## Myomesin 1a (skelemin) (myom1a), Danio rerio

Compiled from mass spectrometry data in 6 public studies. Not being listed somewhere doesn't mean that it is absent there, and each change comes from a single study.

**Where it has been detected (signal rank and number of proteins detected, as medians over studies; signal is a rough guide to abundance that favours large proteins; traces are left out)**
• larva | no. 38 of 1300 (1 study)
• larval trunk | no. 340 of 5700 (1 study)
• embryo | no. 390 of 1000 (2 studies, 240 to 530)
• atrium | no. 2500 of 5300 (1 study)

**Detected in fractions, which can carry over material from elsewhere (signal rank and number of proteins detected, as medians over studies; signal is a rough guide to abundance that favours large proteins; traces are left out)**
• skeletal muscle, mitochondria | no. 150 of 1100 (1 study)